## Neurospora crassa Nuclear pore complex protein (NCU09814)

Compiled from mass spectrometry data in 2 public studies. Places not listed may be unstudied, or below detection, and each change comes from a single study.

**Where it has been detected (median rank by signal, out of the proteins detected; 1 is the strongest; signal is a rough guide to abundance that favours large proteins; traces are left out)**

mycelium  no. 1200 of 3600 (1 study)
conidia  no. 1300 of 3600 (1 study)
cultured cells  no. 2300 of 3600 (1 study)